**Plasmodium falciparum PF3D7_1225200 (SANT domain-containing protein)**

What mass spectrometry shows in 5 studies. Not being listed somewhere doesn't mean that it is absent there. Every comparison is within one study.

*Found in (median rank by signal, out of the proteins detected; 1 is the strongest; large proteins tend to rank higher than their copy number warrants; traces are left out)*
- gametocytes [no. 840 of 4300 (1 study)]
- asexual blood stage (Plasmodium falciparum with Homo sapiens) [no. 1300 of 5900 (1 study)]
- cultured cells (Plasmodium falciparum with Homo sapiens) [no. 890 of 2500 (1 study)]
- cultured cells [no. 1600 of 3800 (2 studies, 1100 to 2100)]

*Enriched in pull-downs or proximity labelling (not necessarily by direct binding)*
- PHD2-GFP pull-down vs control beads, in GFP-trap pull-downs from nuclear extract of mixed-stage asexual Plasmodium falciparum 3D7 parasites: 4.2x (n=4)
- BDP1-GFP pull-down vs control beads, in GFP-trap pull-downs from nuclear extract of mixed-stage asexual Plasmodium falciparum 3D7 parasites: 11x (n=4)
- PF3D7_0306100-GFP pull-down vs control beads, in GFP-trap pull-downs from nuclear extract of mixed-stage asexual Plasmodium falciparum 3D7 parasites: 100x (n=4)
- PF3D7_1225200-GFP pull-down vs control beads, in GFP-trap pull-downs from nuclear extract of mixed-stage asexual Plasmodium falciparum 3D7 parasites: 34x (n=4); this study has 3 more such comparisons